## Arabidopsis thaliana ORRM2 – Organelle RRM domain-containing protein 2, mitochondrial

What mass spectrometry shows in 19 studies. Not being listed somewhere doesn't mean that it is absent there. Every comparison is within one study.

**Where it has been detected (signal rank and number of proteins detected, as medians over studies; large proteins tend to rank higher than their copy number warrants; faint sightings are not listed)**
  cultured cells [#1200 of 4700 (2 studies, 890 to 1400)]
  cell suspension culture [#1400 of 4800 (1 study)]
  mature pollen [#1700 of 3700 (1 study)]
  whole plant [#2300 of 6500 (3 studies, 1900 to 3100)]
  seedling [#3000 of 5400 (6 studies, 980 to 4400)]
  root [#3900 of 6200 (2 studies, 2800 to 5000)]

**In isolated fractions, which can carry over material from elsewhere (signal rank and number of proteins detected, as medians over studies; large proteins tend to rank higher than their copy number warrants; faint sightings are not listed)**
  cell suspension culture, soluble fraction [#750 of 6000 (1 study)]

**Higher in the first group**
  ciaf1-1 mutant vs wild type Col-0, in leaves of mature rosette of Arabidopsis thaliana: 1.4x (n=2)
  lon1-1 mutant vs wild type Col-0, in 8-day-old dark-grown seedlings of Arabidopsis thaliana: 2.2x (n=3)

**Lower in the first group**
  cycloheximide (24 h) vs no cycloheximide (24 h), wild type, in 15-day-old Arabidopsis thaliana Col-0 seedlings grown on MS agar with 1% sucrose: 3x (n=5)
  carbon starvation vs control with carbon, in Arabidopsis thaliana Col-0 plants: 2x (n=4)
  nitrogen starvation vs control with nitrogen, in atg5 knockout, in Arabidopsis thaliana plants: 2.8x (n=4)

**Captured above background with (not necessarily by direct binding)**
  UV crosslinked vs non-crosslinked oligo(dT) capture, in oligo(dT) RNA interactome capture pull-downs from leaves of mature Arabidopsis thaliana Col-0 plants: quantified only in UV crosslinked (n=4)